## Inner Mitochondrial Membrane Protease (immp-2) in Caenorhabditis elegans [Q9N371]

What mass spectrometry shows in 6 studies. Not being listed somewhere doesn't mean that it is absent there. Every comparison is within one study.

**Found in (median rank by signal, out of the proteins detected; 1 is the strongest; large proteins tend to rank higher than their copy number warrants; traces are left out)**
- whole body | rank 2300 of 4900 (2 studies, 1500 to 3000)
- young adult | rank 2700 of 5400 (1 study)
- whole animal | rank 4100 of 6000 (1 study)

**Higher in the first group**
- whole adult Caenorhabditis elegans worms fed E. coli HT115 | tif-1A RNAi vs control RNAi at adult day 12 | 1.6× (n=5)

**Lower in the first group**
- whole L1 larvae of Caenorhabditis elegans lin-52(n771) mutants | UV-B (60 mJ/cm2, 6 h) vs mock treatment | 1.6× (n=5)